## Bos taurus TNPO3 protein (TNPO3)

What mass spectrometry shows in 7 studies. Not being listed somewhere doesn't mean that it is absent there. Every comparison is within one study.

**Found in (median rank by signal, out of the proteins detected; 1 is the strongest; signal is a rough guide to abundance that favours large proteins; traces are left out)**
  submandibular gland	no. 1200 of 3100 (1 study)
  MDBK cells	no. 1500 of 3100 (1 study)
  granulosa cells	no. 1700 of 4100 (1 study)
  MDBK cells (Bos taurus with Caprine alphaherpesvirus 1)	no. 1500 of 3100 (1 study)
  kidney	no. 2100 of 5200 (1 study)
  arcuate nucleus	no. 2500 of 4300 (1 study)
  myoblasts	no. 2800 of 4800 (1 study)
  anterior pituitary	no. 2600 of 3800 (1 study)